# IDH3B (Isocitrate dehydrogenase [NAD] subunit beta, mitochondrial) in Bos taurus

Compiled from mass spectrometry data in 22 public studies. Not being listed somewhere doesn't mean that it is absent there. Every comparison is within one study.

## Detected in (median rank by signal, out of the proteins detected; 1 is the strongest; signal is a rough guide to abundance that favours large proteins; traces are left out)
- arcuate nucleus  rank 410 of 4300 (1 study)
- sperm  rank 390 of 1700 (3 studies, 380 to 500)
- oocytes  rank 290 of 840 (1 study)
- granulosa cells  rank 650 of 4100 (1 study)
- 4-6 cell embryo  rank 430 of 1600 (1 study)
- cerebral cortex  rank 380 of 1200 (1 study)
- longissimus thoracis muscle  rank 320 of 600 (1 study)
- anterior pituitary  rank 790 of 3800 (1 study)
- myoblasts  rank 900 of 4800 (1 study)
- blastocyst  rank 610 of 2200 (2 studies, 590 to 630)
- kidney  rank 1300 of 5200 (1 study)
- embryo  rank 730 of 1700 (1 study)
- 8-12 cell embryo  rank 730 of 1600 (1 study)
- skeletal muscle  rank 630 of 940 (1 study)
- cumulus cells  rank 1100 of 2100 (1 study)
- rumen epithelium  rank 1400 of 3000 (1 study)
- testis  rank 1700 of 4400 (1 study)
- endometrial epithelial cells  rank 1100 of 1700 (1 study)
- MDBK cells (Bos taurus with Caprine alphaherpesvirus 1)  rank 1700 of 3100 (1 study)
- MDBK cells  rank 1700 of 3100 (1 study)

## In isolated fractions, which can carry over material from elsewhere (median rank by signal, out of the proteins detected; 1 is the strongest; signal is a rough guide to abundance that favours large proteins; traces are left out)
- heart, mitochondria  rank 150 of 3500 (1 study)

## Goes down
- pregnancy month >7 vs month 1-2 [corpus luteum of German Fleckvieh dairy cows]: 1.7× (n=8)